Chlamydomonas reinhardtii Plastid ribosomal protein L24 (PRPL24) [CHLRE_16g652550v5]

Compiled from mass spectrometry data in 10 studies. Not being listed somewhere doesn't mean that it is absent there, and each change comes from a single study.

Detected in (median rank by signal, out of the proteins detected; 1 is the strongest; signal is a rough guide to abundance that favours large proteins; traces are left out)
cultured cells | rank 410 of 1900 (9 studies, middle half 380 to 510)

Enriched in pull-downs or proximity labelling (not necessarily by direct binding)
anti-HA pull-downs from Chlamydomonas reinhardtii cells | HA-tagged uL5 pull-down (chloramphenicol) vs untagged control pull-down | 18x (n=3)
anti-HA pull-downs from Chlamydomonas reinhardtii cells | HA-tagged uS3 pull-down (chloramphenicol) vs wild-type untagged control pull-down | 18x (n=3)